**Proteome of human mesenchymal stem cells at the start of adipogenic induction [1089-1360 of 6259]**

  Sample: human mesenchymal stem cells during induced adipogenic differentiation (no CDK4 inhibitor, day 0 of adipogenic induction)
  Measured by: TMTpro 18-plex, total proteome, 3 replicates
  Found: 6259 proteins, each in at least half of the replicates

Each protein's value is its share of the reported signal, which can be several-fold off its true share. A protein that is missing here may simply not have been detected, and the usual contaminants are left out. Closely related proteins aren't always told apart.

S100A4 (Protein S100-A4) [P26447]: 0.023%; NPLOC4 (Nuclear protein localization protein 4 homolog) [Q8TAT6]: 0.023%; MICAL2 ([F-actin]-monooxygenase MICAL2) [O94851]: 0.023%; EIF3F (Eukaryotic translation initiation factor 3 subunit F) [O00303]: 0.023%; RAB5C (Ras-related protein Rab-5C) [P51148]: 0.023%; PAPOLA (Poly(A) polymerase alpha) [P51003]: 0.023%; RRP12 (RRP12-like protein) [Q5JTH9]: 0.023%; BIN1 (Myc box-dependent-interacting protein 1) [O00499]: 0.023%; SUPT6H (Transcription elongation factor SPT6) [Q7KZ85]: 0.023%; USP8 (Ubiquitin carboxyl-terminal hydrolase 8) [P40818]: 0.023%; H6PD (GDH/6PGL endoplasmic bifunctional protein) [O95479]: 0.023%; VPS26A (Vacuolar protein sorting-associated protein 26A) [O75436]: 0.023%; NAE1 (NEDD8-activating enzyme E1 regulatory subunit) [Q13564]: 0.023%; M6PR (Cation-dependent mannose-6-phosphate receptor) [P20645]: 0.023%; PSME2 (Proteasome activator complex subunit 2) [Q9UL46]: 0.023%; RPL24 (Large ribosomal subunit protein eL24) [P83731]: 0.023%; MACROH2A1 (Core histone macro-H2A.1) [O75367]: 0.023%; GOLGA2 (Golgin subfamily A member 2) [Q08379]: 0.023%; EXOC6B (Exocyst complex component 6B) [Q9Y2D4]: 0.023%; SMAP (Small acidic protein) [O00193]: 0.023%; SURF6 (Surfeit locus protein 6) [O75683]: 0.023%; CHCHD3 (MICOS complex subunit MIC19) [Q9NX63]: 0.023%; UBAP2L (Ubiquitin-associated protein 2-like) [Q14157]: 0.023%.
ARHGAP10 (Rho GTPase-activating protein 10) [A1A4S6]: 0.023%; WDR43 (WD repeat-containing protein 43) [Q15061]: 0.023%; PFAS (Phosphoribosylformylglycinamidine synthase) [O15067]: 0.023%; MYO6 (Unconventional myosin-VI) [Q9UM54]: 0.022%; AHSA1 (Activator of 90 kDa heat shock protein ATPase homolog 1) [O95433]: 0.022%; MPRIP (Myosin phosphatase Rho-interacting protein) [Q6WCQ1]: 0.022%; ASH2L (Set1/Ash2 histone methyltransferase complex subunit ASH2) [Q9UBL3]: 0.022%; MANF (Mesencephalic astrocyte-derived neurotrophic factor) [P55145]: 0.022%; FAU (Ubiquitin-like FUBI-ribosomal protein eS30 fusion protein) [P62861]: 0.022%; ARF1 (ADP-ribosylation factor 1) [P84077]: 0.022%; DDX54 (ATP-dependent RNA helicase DDX54) [Q8TDD1]: 0.022%; SNX6 (Sorting nexin-6) [Q9UNH7]: 0.022%; NUFIP2 (FMR1-interacting protein NUFIP2) [Q7Z417]: 0.022%; RABEP2 (Rab GTPase-binding effector protein 2) [Q9H5N1]: 0.022%; CLUH (Clustered mitochondria protein homolog) [O75153]: 0.022%; RPL21 (Large ribosomal subunit protein eL21) [P46778]: 0.022%; NMI (N-myc-interactor) [Q13287]: 0.022%; NAA10 (N-alpha-acetyltransferase 10) [P41227]: 0.022%; PLXNB2 (Plexin-B2) [O15031]: 0.022%; RANBP1 (Ran-specific GTPase-activating protein) [P43487]: 0.022%; DNAJA2 (DnaJ homolog subfamily A member 2) [O60884]: 0.022%; ADSS2 (Adenylosuccinate synthetase isozyme 2) [P30520]: 0.022%; PRRC2A (Protein PRRC2A) [P48634]: 0.022%.
GRIPAP1 (GRIP1-associated protein 1) [Q4V328]: 0.022%; POLR2A (DNA-directed RNA polymerase II subunit RPB1) [P24928]: 0.022%; GLRX3 (Glutaredoxin-3) [O76003]: 0.022%; TSC1 (Hamartin) [Q92574]: 0.022%; BLVRA (Biliverdin reductase A) [P53004]: 0.022%; ARFGAP1 (ADP-ribosylation factor GTPase-activating protein 1) [Q8N6T3]: 0.022%; ATXN2 (Ataxin-2) [Q99700]: 0.022%; UBE2K (Ubiquitin-conjugating enzyme E2 K) [P61086]: 0.022%; OAS3 (2'-5'-oligoadenylate synthase 3) [Q9Y6K5]: 0.022%; RIGI (Antiviral innate immune response receptor RIG-I) [O95786]: 0.022%; MYG1 (MYG1 exonuclease) [Q9HB07]: 0.022%; CEBPZ (CCAAT/enhancer-binding protein zeta) [Q03701]: 0.022%; EIF4A2 (Eukaryotic initiation factor 4A-II) [Q14240]: 0.022%; UBR5 (E3 ubiquitin-protein ligase UBR5) [O95071]: 0.022%; HSP90AA4P (Putative heat shock protein HSP 90-alpha A4) [Q58FG1]: 0.022%; U2SURP (U2 snRNP-associated SURP motif-containing protein) [O15042]: 0.022%; NSRP1 (Nuclear speckle splicing regulatory protein 1) [Q9H0G5]: 0.022%; CEP170B (Centrosomal protein of 170 kDa protein B) [Q9Y4F5]: 0.022%; EIF5 (Eukaryotic translation initiation factor 5) [P55010]: 0.022%; SIPA1L1 (Signal-induced proliferation-associated 1-like protein 1) [O43166]: 0.022%; SNX2 (Sorting nexin-2) [O60749]: 0.022%; OLA1 (Obg-like ATPase 1) [Q9NTK5]: 0.022%; SLC1A5 (Neutral amino acid transporter B(0)) [Q15758]: 0.022%.
LRRC47 (Leucine-rich repeat-containing protein 47) [Q8N1G4]: 0.022%; TIPRL (TIP41-like protein) [O75663]: 0.022%; SLC3A2 (Amino acid transporter heavy chain SLC3A2) [P08195]: 0.022%; HSPA1B (Heat shock 70 kDa protein 1B) [P0DMV9]: 0.022%; CSK (Tyrosine-protein kinase CSK) [P41240]: 0.022%; SF3B6 (Splicing factor 3B subunit 6) [Q9Y3B4]: 0.022%; NOP56 (Nucleolar protein 56) [O00567]: 0.022%; ATAD3A (ATPase family AAA domain-containing protein 3A) [Q9NVI7]: 0.022%; PFKM (ATP-dependent 6-phosphofructokinase, muscle type) [P08237]: 0.022%; RPS26 (Small ribosomal subunit protein eS26) [P62854]: 0.022%; FLOT1 (Flotillin-1) [O75955]: 0.022%; ARHGEF11 (Rho guanine nucleotide exchange factor 11) [O15085]: 0.022%; HEBP1 (Heme-binding protein 1) [Q9NRV9]: 0.022%; SRSF11 (Serine/arginine-rich splicing factor 11) [Q05519]: 0.022%; EXOC2 (Exocyst complex component 2) [Q96KP1]: 0.021%; VTI1A (Vesicle transport through interaction with t-SNAREs homolog 1A) [Q96AJ9]: 0.021%; NOL8 (Nucleolar protein 8) [Q76FK4]: 0.021%; USP10 (Ubiquitin carboxyl-terminal hydrolase 10) [Q14694]: 0.021%; HMGA2 (High mobility group protein HMGI-C) [P52926]: 0.021%; AFDN (Afadin) [P55196]: 0.021%; ANP32A (Acidic leucine-rich nuclear phosphoprotein 32 family member A) [P39687]: 0.021%; PGM2 (Phosphopentomutase) [Q96G03]: 0.021%; RPS23 (Small ribosomal subunit protein uS12) [P62266]: 0.021%.
CDK5 (Cyclin-dependent kinase 5) [Q00535]: 0.021%; TMED9 (Transmembrane emp24 domain-containing protein 9) [Q9BVK6]: 0.021%; ATP2B4 (Plasma membrane calcium-transporting ATPase 4) [P23634]: 0.021%; DDOST (Dolichyl-diphosphooligosaccharide--protein glycosyltransferase 48 kDa subunit) [P39656]: 0.021%; SAE1 (SUMO-activating enzyme subunit 1) [Q9UBE0]: 0.021%; GATAD2A (Transcriptional repressor p66-alpha) [Q86YP4]: 0.021%; HCFC1 (Host cell factor 1) [P51610]: 0.021%; GNL3 (Guanine nucleotide-binding protein-like 3) [Q9BVP2]: 0.021%; FYCO1 (FYVE and coiled-coil domain-containing protein 1) [Q9BQS8]: 0.021%; PNP (Purine nucleoside phosphorylase) [P00491]: 0.021%; NOL11 (Nucleolar protein 11) [Q9H8H0]: 0.021%; EPS15L1 (Epidermal growth factor receptor substrate 15-like 1) [Q9UBC2]: 0.021%; METAP1 (Methionine aminopeptidase 1) [P53582]: 0.021%; SNX17 (Sorting nexin-17) [Q15036]: 0.021%; FAM3C (Protein FAM3C) [Q92520]: 0.021%; OAS2 (2'-5'-oligoadenylate synthase 2) [P29728]: 0.021%; UBXN7 (UBX domain-containing protein 7) [O94888]: 0.021%; NIN (Ninein) [Q8N4C6]: 0.021%; SPCS2 (Signal peptidase complex subunit 2) [Q15005]: 0.021%; BZW2 (eIF5-mimic protein 1) [Q9Y6E2]: 0.021%; EXOC8 (Exocyst complex component 8) [Q8IYI6]: 0.021%; ARFIP1 (Arfaptin-1) [P53367]: 0.021%; ADAMTSL1 (ADAMTS-like protein 1) [Q8N6G6]: 0.021%.
EPS8 (Epidermal growth factor receptor kinase substrate 8) [Q12929]: 0.021%; KPNA1 (Importin subunit alpha-5) [P52294]: 0.021%; HDGFL2 (Hepatoma-derived growth factor-related protein 2) [Q7Z4V5]: 0.021%; SP100 (Nuclear autoantigen Sp-100) [P23497]: 0.021%; NAV3 (Neuron navigator 3) [Q8IVL0]: 0.021%; FDXR (NADPH:adrenodoxin oxidoreductase, mitochondrial) [P22570]: 0.021%; NEXN (Nexilin) [Q0ZGT2]: 0.021%; KIF2A (Kinesin-like protein KIF2A) [O00139]: 0.021%; ARHGAP22 (Rho GTPase-activating protein 22) [Q7Z5H3]: 0.021%; PARVA (Alpha-parvin) [Q9NVD7]: 0.021%; PHLDB2 (Pleckstrin homology-like domain family B member 2) [Q86SQ0]: 0.021%; ITPR3 (Inositol 1,4,5-trisphosphate-gated calcium channel ITPR3) [Q14573]: 0.021%; APEX1 (DNA repair nuclease/redox regulator APEX1) [P27695]: 0.021%; UBE4B (Ubiquitin conjugation factor E4 B) [O95155]: 0.021%; VAT1 (Synaptic vesicle membrane protein VAT-1 homolog) [Q99536]: 0.021%; TSC2 (Tuberin) [P49815]: 0.021%; UPF2 (Regulator of nonsense transcripts 2) [Q9HAU5]: 0.021%; CLTB (Clathrin light chain B) [P09497]: 0.021%; PCNT (Pericentrin) [O95613]: 0.021%; SNX1 (Sorting nexin-1) [Q13596]: 0.021%; G3BP2 (Ras GTPase-activating protein-binding protein 2) [Q9UN86]: 0.021%; SUMO2 (Small ubiquitin-related modifier 2) [P61956]: 0.021%; POSTN (Periostin) [Q15063]: 0.021%.
DPP9 (Dipeptidyl peptidase 9) [Q86TI2]: 0.02%; PEX6 (Peroxisomal ATPase PEX6) [Q13608]: 0.02%; ACSL4 (Long-chain-fatty-acid--CoA ligase 4) [O60488]: 0.02%; PSMD4 (26S proteasome non-ATPase regulatory subunit 4) [P55036]: 0.02%; TSR1 (Pre-rRNA-processing protein TSR1 homolog) [Q2NL82]: 0.02%; MTCL1 (Microtubule cross-linking factor 1) [Q9Y4B5]: 0.02%; ALDOC (Fructose-bisphosphate aldolase C) [P09972]: 0.02%; IFIT1 (Antiviral innate immune response effector IFIT1) [P09914]: 0.02%; EHBP1L1 (EH domain-binding protein 1-like protein 1) [Q8N3D4]: 0.02%; LSM4 (U6 snRNA-associated Sm-like protein LSm4) [Q9Y4Z0]: 0.02%; COG5 (Conserved oligomeric Golgi complex subunit 5) [Q9UP83]: 0.02%; VPS4B (Vacuolar protein sorting-associated protein 4B) [O75351]: 0.02%; CHMP2A (Charged multivesicular body protein 2a) [O43633]: 0.02%; CDKN2AIP (CDKN2A-interacting protein) [Q9NXV6]: 0.02%; BLVRB (Flavin reductase (NADPH)) [P30043]: 0.02%; C12orf57 (Protein C10) [Q99622]: 0.02%; HSDL2 (Hydroxysteroid dehydrogenase-like protein 2) [Q6YN16]: 0.02%; NFKB1 (Nuclear factor NF-kappa-B p105 subunit) [P19838]: 0.02%; IARS2 (Isoleucine--tRNA ligase, mitochondrial) [Q9NSE4]: 0.02%; KANK2 (KN motif and ankyrin repeat domain-containing protein 2) [Q63ZY3]: 0.02%; PRG4 (Proteoglycan 4) [Q92954]: 0.02%; UBA2 (SUMO-activating enzyme subunit 2) [Q9UBT2]: 0.02%; TFG (Protein TFG) [Q92734]: 0.02%.
GBF1 (Golgi-specific brefeldin A-resistance guanine nucleotide exchange factor 1) [Q92538]: 0.02%; PSME3 (Proteasome activator complex subunit 3) [P61289]: 0.02%; NXF1 (Nuclear RNA export factor 1) [Q9UBU9]: 0.02%; RPS24 (Small ribosomal subunit protein eS24) [P62847]: 0.02%; PEX19 (Peroxisomal biogenesis factor 19) [P40855]: 0.02%; PTPN13 (Tyrosine-protein phosphatase non-receptor type 13) [Q12923]: 0.02%; ZC3H15 (Zinc finger CCCH domain-containing protein 15) [Q8WU90]: 0.02%; PALS1 (Protein PALS1) [Q8N3R9]: 0.02%; ASPM (Abnormal spindle-like microcephaly-associated protein) [Q8IZT6]: 0.02%; ZZEF1 (Zinc finger ZZ-type and EF-hand domain-containing protein 1) [O43149]: 0.02%; HADH (Hydroxyacyl-coenzyme A dehydrogenase, mitochondrial) [Q16836]: 0.02%; PPP5C (Serine/threonine-protein phosphatase 5) [P53041]: 0.02%; NPTX1 (Neuronal pentraxin-1) [Q15818]: 0.02%; FBLN2 (Fibulin-2) [P98095]: 0.02%; ATP5F1C (ATP synthase F(1) complex subunit gamma, mitochondrial) [P36542]: 0.02%; TNRC6B (Trinucleotide repeat-containing gene 6B protein) [Q9UPQ9]: 0.02%; UCHL3 (Ubiquitin carboxyl-terminal hydrolase isozyme L3) [P15374]: 0.02%; POLR1B (DNA-directed RNA polymerase I subunit RPA2) [Q9H9Y6]: 0.02%; RB1CC1 (RB1-inducible coiled-coil protein 1) [Q8TDY2]: 0.02%; ZNF598 (E3 ubiquitin-protein ligase ZNF598) [Q86UK7]: 0.02%; CUL4B (Cullin-4B) [Q13620]: 0.02%; RPL27A (Large ribosomal subunit protein uL15) [P46776]: 0.02%; PIP4K2A (Phosphatidylinositol 5-phosphate 4-kinase type-2 alpha) [P48426]: 0.02%.
CMAS (N-acylneuraminate cytidylyltransferase) [Q8NFW8]: 0.02%; LAMA4 (Laminin subunit alpha-4) [Q16363]: 0.02%; TUBB (Tubulin beta chain) [P07437]: 0.02%; DNAJA1 (DnaJ homolog subfamily A member 1) [P31689]: 0.02%; CAPZA1 (F-actin-capping protein subunit alpha-1) [P52907]: 0.02%; RAB1B (Ras-related protein Rab-1B) [Q9H0U4]: 0.02%; CDC73 (Parafibromin) [Q6P1J9]: 0.02%; LUC7L3 (Luc7-like protein 3) [O95232]: 0.02%; HMGCS1 (Hydroxymethylglutaryl-CoA synthase, cytoplasmic) [Q01581]: 0.02%; NEMF (Ribosome quality control complex subunit NEMF) [O60524]: 0.02%; RAB11B (Ras-related protein Rab-11B) [Q15907]: 0.02%; VWA8 (von Willebrand factor A domain-containing protein 8) [A3KMH1]: 0.02%; EXOC5 (Exocyst complex component 5) [O00471]: 0.02%; PC (Pyruvate carboxylase, mitochondrial) [P11498]: 0.02%; METAP2 (Methionine aminopeptidase 2) [P50579]: 0.02%; AGFG1 (Arf-GAP domain and FG repeat-containing protein 1) [P52594]: 0.02%; ARMCX3 (Armadillo repeat-containing X-linked protein 3) [Q9UH62]: 0.019%; AKAP11 (A-kinase anchor protein 11) [Q9UKA4]: 0.019%; TRMT6 (tRNA (adenine(58)-N(1))-methyltransferase non-catalytic subunit TRM6) [Q9UJA5]: 0.019%; WDR3 (WD repeat-containing protein 3) [Q9UNX4]: 0.019%; CCDC47 (PAT complex subunit CCDC47) [Q96A33]: 0.019%; AK2 (Adenylate kinase 2, mitochondrial) [P54819]: 0.019%; ZNFX1 (NFX1-type zinc finger-containing protein 1) [Q9P2E3]: 0.019%.
VDAC1 (Non-selective voltage-gated ion channel VDAC1) [P21796]: 0.019%; RCC2 (Protein RCC2) [Q9P258]: 0.019%; PCNP (PEST proteolytic signal-containing nuclear protein) [Q8WW12]: 0.019%; UBE2M (NEDD8-conjugating enzyme Ubc12) [P61081]: 0.019%; DTYMK (Thymidylate kinase) [P23919]: 0.019%; TBL2 (Transducin beta-like protein 2) [Q9Y4P3]: 0.019%; TBCD (Tubulin-specific chaperone D) [Q9BTW9]: 0.019%; EFL1 (Elongation factor-like GTPase 1) [Q7Z2Z2]: 0.019%; DEK (Protein DEK) [P35659]: 0.019%; NHLRC2 (NHL repeat-containing protein 2) [Q8NBF2]: 0.019%; BCL2L13 (Bcl-2-like protein 13) [Q9BXK5]: 0.019%; ADD1 (Alpha-adducin) [P35611]: 0.019%; NCKAP1 (Nck-associated protein 1) [Q9Y2A7]: 0.019%; MX2 (Interferon-induced GTP-binding protein Mx2) [P20592]: 0.019%; DBT (Lipoamide acyltransferase component of branched-chain alpha-keto acid dehydrogenase complex, mitochondrial) [P11182]: 0.019%; CAPNS1 (Calpain small subunit 1) [P04632]: 0.019%; EIF2S3 (Eukaryotic translation initiation factor 2 subunit 3) [P41091]: 0.019%; TBC1D2B (TBC1 domain family member 2B) [Q9UPU7]: 0.019%; CLPX (ATP-dependent clpX-like chaperone, mitochondrial) [O76031]: 0.019%; CDK5RAP3 (CDK5 regulatory subunit-associated protein 3) [Q96JB5]: 0.019%; ACAD9 (Complex I assembly factor ACAD9, mitochondrial) [Q9H845]: 0.019%; ADRM1 (Proteasomal ubiquitin receptor ADRM1) [Q16186]: 0.019%; IDE (Insulin-degrading enzyme) [P14735]: 0.019%.
GBE1 (1,4-alpha-glucan-branching enzyme) [Q04446]: 0.019%; DPYSL3 (Dihydropyrimidinase-related protein 3) [Q14195]: 0.019%; CCAR2 (Cell cycle and apoptosis regulator protein 2) [Q8N163]: 0.019%; SAP30BP (SAP30-binding protein) [Q9UHR5]: 0.019%; APOOL (MICOS complex subunit MIC27) [Q6UXV4]: 0.019%; PRMT1 (Protein arginine N-methyltransferase 1) [Q99873]: 0.019%; PMM2 (Phosphomannomutase 2) [O15305]: 0.019%; PLXNA1 (Plexin-A1) [Q9UIW2]: 0.019%; STT3B (Dolichyl-diphosphooligosaccharide--protein glycosyltransferase subunit STT3B) [Q8TCJ2]: 0.019%; SON (Protein SON) [P18583]: 0.019%; ALDH1B1 (Aldehyde dehydrogenase X, mitochondrial) [P30837]: 0.019%; FDPS (Farnesyl pyrophosphate synthase) [P14324]: 0.019%; SLC25A3 (Solute carrier family 25 member 3) [Q00325]: 0.019%; SEC24A (Protein transport protein Sec24A) [O95486]: 0.019%; TBCE (Tubulin-specific chaperone E) [Q15813]: 0.019%; EML3 (Echinoderm microtubule-associated protein-like 3) [Q32P44]: 0.019%; LDLR (Low-density lipoprotein receptor) [P01130]: 0.019%; GRPEL1 (GrpE protein homolog 1, mitochondrial) [Q9HAV7]: 0.019%; KIF13B (Kinesin-like protein KIF13B) [Q9NQT8]: 0.019%; SGTA (Small glutamine-rich tetratricopeptide repeat-containing protein alpha) [O43765]: 0.019%; CPT2 (Carnitine O-palmitoyltransferase 2, mitochondrial) [P23786]: 0.019%; DNM1 (Dynamin-1) [Q05193]: 0.019%; BANF1 (Barrier-to-autointegration factor) [O75531]: 0.019%.
ZPR1 (Zinc finger protein ZPR1) [O75312]: 0.019%; CLASP1 (CLIP-associating protein 1) [Q7Z460]: 0.019%; BTAF1 (TATA-binding protein-associated factor 172) [O14981]: 0.019%; TIMM44 (Mitochondrial import inner membrane translocase subunit TIM44) [O43615]: 0.019%; TNRC6A (Trinucleotide repeat-containing gene 6A protein) [Q8NDV7]: 0.019%; MOV10 (Helicase MOV-10) [Q9HCE1]: 0.019%; COX4I1 (Cytochrome c oxidase subunit 4 isoform 1, mitochondrial) [P13073]: 0.019%; FBLN5 (Fibulin-5) [Q9UBX5]: 0.019%; CAMSAP2 (Calmodulin-regulated spectrin-associated protein 2) [Q08AD1]: 0.019%; PPIL1 (Peptidyl-prolyl cis-trans isomerase-like 1) [Q9Y3C6]: 0.019%; WDR12 (Ribosome biogenesis protein WDR12) [Q9GZL7]: 0.019%; TRIP6 (Thyroid receptor-interacting protein 6) [Q15654]: 0.019%; CASP7 (Caspase-7) [P55210]: 0.019%; JAK1 (Tyrosine-protein kinase JAK1) [P23458]: 0.019%; SCARB2 (Lysosome membrane protein 2) [Q14108]: 0.019%; SPEN (Msx2-interacting protein) [Q96T58]: 0.019%; MYL12A (Myosin regulatory light chain 12A) [P19105]: 0.019%; NACA (Nascent polypeptide-associated complex subunit alpha, muscle-specific form) [E9PAV3]: 0.019%; ERLEC1 (Endoplasmic reticulum lectin 1) [Q96DZ1]: 0.019%.